Gallus gallus RANBP10 RAN binding protein 10

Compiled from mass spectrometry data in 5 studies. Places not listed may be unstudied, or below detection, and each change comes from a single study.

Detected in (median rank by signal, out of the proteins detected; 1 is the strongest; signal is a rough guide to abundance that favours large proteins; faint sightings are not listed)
brain: no. 2700 of 6300 (1 study)
bursa of Fabricius (Gallus gallus with Reticuloendotheliosis virus): no. 2700 of 5600 (1 study)
DT40 cells: no. 3000 of 5100 (2 studies, 2200 to 3700)
midbrain: no. 3800 of 5800 (1 study)